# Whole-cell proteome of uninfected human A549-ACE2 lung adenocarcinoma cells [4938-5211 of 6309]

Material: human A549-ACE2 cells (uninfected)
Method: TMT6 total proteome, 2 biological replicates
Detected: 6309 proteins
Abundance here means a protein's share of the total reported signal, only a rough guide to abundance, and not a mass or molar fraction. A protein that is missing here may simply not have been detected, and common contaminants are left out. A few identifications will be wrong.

| gene name | protein name | share (ppm) |
| --- | --- | --- |
| CHP1 | Calcineurin B homologous protein 1 | 22 |
| RAB22A | Ras-related protein Rab-22A | 22 |
| GNPNAT1 | Glucosamine 6-phosphate N-acetyltransferase | 22 |
| TBC1D2 | TBC1 domain family member 2A | 22 |
| TAPT1 | Transmembrane anterior posterior transformation protein 1 homolog | 22 |
| PSEN1 | Presenilin-1 | 22 |
| GLTP | Glycolipid transfer protein | 22 |
| SMAD5 | Mothers against decapentaplegic homolog 5 | 22 |
| MAP3K21 | Mitogen-activated protein kinase kinase kinase 21 | 22 |
| SHFL | Shiftless antiviral inhibitor of ribosomal frameshifting protein | 22 |
| NDUFS6 | NADH dehydrogenase [ubiquinone] iron-sulfur protein 6, mitochondrial | 22 |
| COG8 | Conserved oligomeric Golgi complex subunit 8 | 22 |
| PDCL | Phosducin-like protein | 22 |
| NECAP1 | Adaptin ear-binding coat-associated protein 1 | 22 |
| GAL3ST1 | Galactosylceramide sulfotransferase | 22 |
| NUDT18 | 8-oxo-dGDP phosphatase NUDT18 | 22 |
| CEP170B | Centrosomal protein of 170 kDa protein B | 22 |
| HOOK2 | Protein Hook homolog 2 | 22 |
| MAN2B1 | Lysosomal alpha-mannosidase | 22 |
| NEIL2 | Endonuclease 8-like 2 | 22 |
| CDR2L | Cerebellar degeneration-related protein 2-like | 22 |
| SLC30A5 | Proton-coupled zinc antiporter SLC30A5 | 22 |
| TANC1 | Protein TANC1 | 22 |
| ZYG11B | Protein zyg-11 homolog B | 22 |
| ENSA | Alpha-endosulfine | 22 |
| TOE1 | Target of EGR1 protein 1 | 21 |
| GRB7 | Growth factor receptor-bound protein 7 | 21 |
| ZNF48 | Zinc finger protein 48 | 21 |
| MED18 | Mediator of RNA polymerase II transcription subunit 18 | 21 |
| RPAP1 | RNA polymerase II-associated protein 1 | 21 |
| ENY2 | Transcription and mRNA export factor ENY2 | 21 |
| UBR3 | E3 ubiquitin-protein ligase UBR3 | 21 |
| MIEN1 | Migration and invasion enhancer 1 | 21 |
| MRPL55 | Large ribosomal subunit protein mL55 | 21 |
| FADD | FAS-associated death domain protein | 21 |
| TMBIM1 | Protein lifeguard 3 | 21 |
| SLC35D1 | Nucleotide sugar transporter SLC35D1 | 21 |
| HOOK1 | Protein Hook homolog 1 | 21 |
| CCDC127 | Coiled-coil domain-containing protein 127 | 21 |
| CEP112 | Centrosomal protein of 112 kDa | 21 |
| BCAR3 | Breast cancer anti-estrogen resistance protein 3 | 21 |
| MAPT | Microtubule-associated protein tau | 21 |
| NAA20 | N-acetyltransferase 5 (ARD1 homolog, S. cerevisiae), isoform CRA_a | 21 |
| DAGLB | Diacylglycerol lipase-beta | 21 |
| TJAP1 | Tight junction-associated protein 1 | 21 |
| SNX3 | Sorting nexin-3 | 21 |
| ING5 | Inhibitor of growth protein 5 | 21 |
| PRTFDC1 | Phosphoribosyltransferase domain-containing protein 1 | 21 |
| CASP6 | Caspase-6 | 21 |
| PCNT | Pericentrin | 21 |
| WWP1 | NEDD4-like E3 ubiquitin-protein ligase WWP1 | 21 |
| HGH1 | Protein HGH1 homolog | 21 |
| FBXO11 | F-box only protein 11 | 21 |
| TMX4 | Thioredoxin-related transmembrane protein 4 | 21 |
| F2RL1 | Proteinase-activated receptor 2 | 21 |
| PLBD2 | Putative phospholipase B-like 2 | 21 |
| GAR1 | H/ACA ribonucleoprotein complex subunit 1 | 21 |
| ABHD11 | sn-1-specific diacylglycerol lipase ABHD11 | 21 |
| CNNM3 | Metal transporter CNNM3 | 21 |
| EAPP | E2F-associated phosphoprotein | 21 |
| ELF1 | ETS-related transcription factor Elf-1 | 21 |
| COBLL1 | Cordon-bleu protein-like 1 | 21 |
| ARFRP1 | ADP-ribosylation factor-related protein 1 | 21 |
| MYO5A | Unconventional myosin-Va | 21 |
| RBFA | Putative ribosome-binding factor A, mitochondrial | 21 |
| MRS2 | Magnesium transporter | 21 |
| PYCARD | Apoptosis-associated speck-like protein containing a CARD | 21 |
| TBXAS1 | HCG14925, isoform CRA_b | 21 |
| PGLS | 6-phosphogluconolactonase | 21 |
| GNPTAB | N-acetylglucosamine-1-phosphotransferase subunits alpha/beta | 21 |
| H3-3B | Histone H3 | 21 |
| COX5A | Cytochrome c oxidase polypeptide Va | 21 |
| MAP7D2 | MAP7 domain-containing protein 2 | 21 |
| RXRB | Retinoic acid receptor RXR-beta | 21 |
| ERI3 | ERI1 exoribonuclease 3 | 21 |
| AADAT | Kynurenine/alpha-aminoadipate aminotransferase, mitochondrial | 21 |
| ARL13B | ADP-ribosylation factor-like protein 13B | 20 |
| TMEM11 | Transmembrane protein 11, mitochondrial | 20 |
| CTSC | Dipeptidyl peptidase 1 | 20 |
| WDR81 | WD repeat-containing protein 81 | 20 |
| ADGRG2 | Adhesion G-protein coupled receptor G2 | 20 |
| SLC29A2 | Equilibrative nucleoside transporter 2 | 20 |
| ITPKC | Inositol-trisphosphate 3-kinase C | 20 |
| P3R3URF-PIK3R3 | P3R3URF-PIK3R3 readthrough | 20 |
| CD58 | CD58 antigen, (Lymphocyte function-associated antigen 3), isoform CRA_c | 20 |
| PIAS1 | E3 SUMO-protein ligase PIAS1 | 20 |
| PALD1 | Paladin | 20 |
| GABRA5 | Gamma-aminobutyric acid receptor subunit alpha-5 | 20 |
| WWC3 | Protein WWC3 | 20 |
| KANSL1 | KAT8 regulatory NSL complex subunit 1 | 20 |
| INPP4B | Phosphatidylinositol-3,4-bisphosphate 4-phosphatase | 20 |
| ACTR6 | Actin-related protein 6 | 20 |
| MED6 | Mediator of RNA polymerase II transcription subunit 6 | 20 |
| TRAF3IP1 | TRAF3-interacting protein 1 | 20 |
| EXOSC5 | Exosome complex component RRP46 | 20 |
| JUND | Transcription factor JunD | 20 |
| ZBTB38 | Zinc finger and BTB domain-containing protein 38 | 20 |
| LRRC41 | Leucine-rich repeat-containing protein 41 | 20 |
| QPCTL | Glutaminyl-peptide cyclotransferase-like protein | 20 |
| CNNM4 | Metal transporter CNNM4 | 20 |
| BUB1 | Mitotic checkpoint serine/threonine-protein kinase BUB1 | 20 |
| TASP1 | Threonine aspartase 1 | 20 |
| RIMOC1 | RAB7A-interacting MON1-CCZ1 complex subunit 1 | 20 |
| KDM6A | Lysine-specific demethylase 6A | 20 |
| MCUB | Calcium uniporter regulatory subunit MCUb, mitochondrial | 20 |
| ARHGEF40 | Rho guanine nucleotide exchange factor 40 | 20 |
| NFATC2IP | NFATC2-interacting protein | 20 |
| TBC1D14 | TBC1 domain family member 14 | 20 |
| SLC20A1 | Sodium-dependent phosphate transporter 1 | 20 |
| CACUL1 | CDK2-associated and cullin domain-containing protein 1 | 20 |
| SNRPC | U1 small nuclear ribonucleoprotein C | 20 |
| RFK | Riboflavin kinase | 20 |
| TMEM30A | Cell cycle control protein 50A | 20 |
| DEGS1 | Sphingolipid delta(4)-desaturase DES1 | 20 |
| LGMN | Legumain | 20 |
| PTP4A2 | Protein tyrosine phosphatase type IVA 2 | 20 |
| USP28 | Ubiquitin carboxyl-terminal hydrolase 28 | 20 |
| CLN3 | Battenin | 20 |
| ASRGL1 | Isoaspartyl peptidase/L-asparaginase | 20 |
| B4DLN1 | cDNA FLJ60124, highly similar to Mitochondrial dicarboxylate carrier | 20 |
| RIPOR1 | Rho family-interacting cell polarization regulator 1 | 20 |
| AUH | Methylglutaconyl-CoA hydratase, mitochondrial | 20 |
| LPIN1 | Phosphatidate phosphatase LPIN1 | 20 |
| PYCR3 | Pyrroline-5-carboxylate reductase | 20 |
| TMUB1 | Transmembrane and ubiquitin-like domain-containing protein 1 | 20 |
| MLF2 | Myeloid leukemia factor 2 | 20 |
| NRBF2 | Nuclear receptor-binding factor 2 | 20 |
| DGUOK | Deoxyguanosine kinase, mitochondrial | 20 |
| SARAF | Store-operated calcium entry-associated regulatory factor | 20 |
| GINS3 | DNA replication complex GINS protein PSF3 | 20 |
| MPP2 | MAGUK p55 subfamily member 2 | 20 |
| RTL8C | Retrotransposon Gag-like protein 8C | 20 |
| DPYSL3 | Dihydropyrimidinase-related protein 3 | 19 |
| VPS41 | Vacuolar protein sorting-associated protein 41 homolog | 19 |
| PPP2R5C | Serine/threonine-protein phosphatase 2A 56 kDa regulatory subunit gamma isoform | 19 |
| ATXN3 | Ubiquitinyl hydrolase 1 | 19 |
| RNF114 | E3 ubiquitin-protein ligase RNF114 | 19 |
| EXT2 | Exostosin-2 | 19 |
| RGPD8 | RANBP2-like and GRIP domain-containing protein 8 | 19 |
| ALKBH2 | DNA oxidative demethylase ALKBH2 | 19 |
| KDM1B | Lysine-specific histone demethylase 1B | 19 |
| KLHL11 | Kelch-like protein 11 | 19 |
| CCDC97 | Coiled-coil domain-containing protein 97 | 19 |
| HMGA2 | High mobility group protein HMGI-C | 19 |
| TBCK | TBC domain-containing protein kinase-like protein | 19 |
| ALAD | Delta-aminolevulinic acid dehydratase | 19 |
| DCBLD1 | Discoidin, CUB and LCCL domain-containing protein 1 | 19 |
| DAPK3 | Death-associated protein kinase 3 | 19 |
| BLTP3A | Bridge-like lipid transfer protein family member 3A | 19 |
| FLRT3 | Leucine-rich repeat transmembrane protein FLRT3 | 19 |
| MAPRE3 | Microtubule-associated protein RP/EB family member 3 | 19 |
| TADA1 | Transcriptional adapter 1 | 19 |
| TSPO | Translocator protein | 19 |
| WIPF1 | WAS/WASL-interacting protein family member 1 | 19 |
| SHB | SH2 domain-containing adapter protein B | 19 |
| IFT172 | Intraflagellar transport protein 172 homolog | 19 |
| RNF10 | E3 ubiquitin-protein ligase RNF10 | 19 |
| TRADD | Tumor necrosis factor receptor type 1-associated DEATH domain protein | 19 |
| RPAP2 | Putative RNA polymerase II subunit B1 CTD phosphatase RPAP2 | 19 |
| SIAH2 | E3 ubiquitin-protein ligase SIAH2 | 19 |
| GEMIN2 | Gem-associated protein 2 | 19 |
| CP | Ceruloplasmin | 19 |
| PAFAH2 | Platelet-activating factor acetylhydrolase 2, cytoplasmic | 19 |
| RAD17 | Cell cycle checkpoint protein RAD17 | 19 |
| NEU1 | Exo-alpha-sialidase | 19 |
| ABI2 | Abl interactor 2 | 19 |
| HABP4 | Intracellular hyaluronan-binding protein 4 | 19 |
| GPC6 | Glypican-6 | 19 |
| RIOK3 | Serine/threonine-protein kinase RIO3 | 19 |
| RECQL4 | ATP-dependent DNA helicase Q4 | 19 |
| SLC25A19 | Mitochondrial thiamine pyrophosphate carrier | 19 |
| LRCH1 | Leucine-rich repeat and calponin homology domain-containing protein 1 | 19 |
| GJA1 | Gap junction alpha-1 protein | 19 |
| SLC35A2 | UDP-galactose translocator | 19 |
| MTX3 | Metaxin-3 | 19 |
| DYRK1A | Dual-specificity kinase | 19 |
| AFAP1L2 | Actin filament-associated protein 1-like 2 | 19 |
| TTF2 | Transcription termination factor 2 | 19 |
| C12orf43 | Protein CUSTOS | 19 |
| CPEB2 | Cytoplasmic polyadenylation element-binding protein 2 | 19 |
| RAB4B | Ras-related protein Rab-4B | 19 |
| SURF2 | Surfeit locus protein 2 | 19 |
| FZD7 | Frizzled-7 | 19 |
| HPS6 | BLOC-2 complex member HPS6 | 19 |
| SAR1A | GTP-binding protein SAR1a | 19 |
| ZKSCAN1 | Zinc finger protein with KRAB and SCAN domains 1 | 19 |
| PDSS1 | All trans-polyprenyl-diphosphate synthase PDSS1 | 19 |
| TRIM32 | E3 ubiquitin-protein ligase TRIM32 | 19 |
| SLC11A2 | Natural resistance-associated macrophage protein 2 | 19 |
| RXRA | Retinoic acid receptor RXR-alpha | 19 |
| GDE1 | Glycerophosphodiester phosphodiesterase 1 | 19 |
| FHIP2A | FHF complex subunit HOOK interacting protein 2A | 19 |
| FAM76A | Protein FAM76A | 19 |
| PBX1 | Pre-B-cell leukemia transcription factor 1 | 19 |
| UQCC2 | Mitochondrial nucleoid factor 1 | 19 |
| ARMC9 | LisH domain-containing protein ARMC9 | 19 |
| CGN | Cingulin | 19 |
| DHTKD1 | 2-oxoadipate dehydrogenase complex component E1 | 19 |
| PCIF1 | mRNA (2'-O-methyladenosine-N(6)-)-methyltransferase | 19 |
| SASS6 | Spindle assembly abnormal protein 6 homolog | 19 |
| PLD2 | Phospholipase D2 | 19 |
| DHX34 | Probable ATP-dependent RNA helicase DHX34 | 19 |
| FAM8A1 | Protein FAM8A1 | 19 |
| PIGG | GPI ethanolamine phosphate transferase 2 | 19 |
| LRCH3 | DISP complex protein LRCH3 | 19 |
| TOMM22 | Mitochondrial import receptor subunit TOM22 homolog | 19 |
| MARVELD2 | MARVEL domain-containing protein 2 | 19 |
| RPA3 | Replication protein A 14 kDa subunit | 19 |
| AZI2 | 5-azacytidine-induced protein 2 | 19 |
| INO80C | Chromosome 18 open reading frame 37, isoform CRA_a | 19 |
| TRAM2 | Translocating chain-associated membrane protein 2 | 18 |
| RINT1 | RAD50-interacting protein 1 | 18 |
| MAGED1 | Melanoma-associated antigen D1 | 18 |
| TCF20 | Transcription factor 20 | 18 |
| RFX7 | DNA-binding protein RFX7 | 18 |
| MIF4GD | MIF4G domain-containing protein | 18 |
| TRIM21 | E3 ubiquitin-protein ligase TRIM21 | 18 |
| ZNF787 | Zinc finger protein 787 | 18 |
| DROSHA | Ribonuclease 3 | 18 |
| ZNF318 | Zinc finger protein 318 | 18 |
| SLC30A9 | Proton-coupled zinc antiporter SLC30A9, mitochondrial | 18 |
| MCRS1 | Microspherule protein 1 | 18 |
| MIER1 | Mesoderm induction early response protein 1 | 18 |
| ZNF106 | Zinc finger protein 106 | 18 |
| PARP12 | Protein mono-ADP-ribosyltransferase PARP12 | 18 |
| MYO5C | Unconventional myosin-Vc | 18 |
| PUS7L | Pseudouridylate synthase PUS7L | 18 |
| MTSS2 | Protein MTSS 2 | 18 |
| NRM | Nuclear envelope membrane protein | 18 |
| CAMSAP3 | Calmodulin-regulated spectrin-associated protein 3 | 18 |
| Mgu | Uroporphyrinogen-III synthase | 18 |
| GTPBP8 | GTP-binding protein 8 | 18 |
| AKT1 | RAC-alpha serine/threonine-protein kinase | 18 |
| KLF16 | Krueppel-like factor 16 | 18 |
| IGF2BP2 | Insulin-like growth factor 2 mRNA-binding protein 2 | 18 |
| SGTB | Small glutamine-rich tetratricopeptide repeat-containing protein beta | 18 |
| ZFP64 | Zinc finger protein 64 | 18 |
| NKIRAS2 | NF-kappa-B inhibitor-interacting Ras-like protein 2 | 18 |
| POLE2 | DNA polymerase epsilon subunit 2 | 18 |
| RASSF8 | Ras association domain-containing protein 8 | 18 |
| RPS6KB2 | Ribosomal protein S6 kinase beta-2 | 18 |
| STEAP2 | Metalloreductase STEAP2 | 18 |
| SMURF2 | E3 ubiquitin-protein ligase SMURF2 | 18 |
| CDCA7L | Cell division cycle-associated 7-like protein | 18 |
| TAF5 | Transcription initiation factor TFIID subunit 5 | 18 |
| IQSEC2 | IQ motif and SEC7 domain-containing protein 2 | 18 |
| THUMPD2 | U6 snRNA (guanine-N(2))-methyltransferase THUMPD2 | 18 |
| INPP5F | Phosphatidylinositide phosphatase SAC2 | 18 |
| SPC24 | Kinetochore protein Spc24 | 18 |
| SCD5 | Stearoyl-CoA desaturase 5 | 18 |
| ARL2BP | ADP-ribosylation factor-like protein 2-binding protein | 18 |
| ZBTB7A | Zinc finger and BTB domain-containing protein 7A | 18 |
| TPRKB | EKC/KEOPS complex subunit TPRKB | 18 |
| AP4B1 | AP-4 complex subunit beta-1 | 18 |
| RABEPK | Rab9 effector protein with kelch motifs | 18 |
| TAF5L | TAF5-like RNA polymerase II p300/CBP-associated factor-associated factor 65 kDa subunit 5L | 18 |
| TIMM23 | Mitochondrial import inner membrane translocase subunit Tim23 | 18 |
| PIP5K1A | Phosphatidylinositol 4-phosphate 5-kinase type-1 alpha | 18 |
| CBX4 | E3 SUMO-protein ligase CBX4 | 18 |
| CYB5R4 | Cytochrome b5 reductase 4 | 18 |
| FBRS | Probable fibrosin-1 | 18 |
| HNF1B | Hepatocyte nuclear factor 1-beta | 18 |
| GALNS | N-acetylgalactosamine-6-sulfatase | 18 |
| CEP78 | Centrosomal protein of 78 kDa | 18 |
| PDRG1 | p53 and DNA damage-regulated protein 1 | 18 |
| SORT1 | Sortilin | 18 |
| AAGAB | Alpha- and gamma-adaptin-binding protein p34 | 18 |
| PI4KB | Phosphatidylinositol 4-kinase beta | 17 |
| TNPO2 | Transportin-2 | 17 |
| POLR1D | DNA-directed RNA polymerases I and III subunit RPAC2 | 17 |
| PALMD | Palmdelphin | 17 |
| ICE1 | Little elongation complex subunit 1 | 17 |
| L3MBTL2 | Lethal(3)malignant brain tumor-like protein 2 | 17 |
| RAD54B | DNA repair and recombination protein RAD54B | 17 |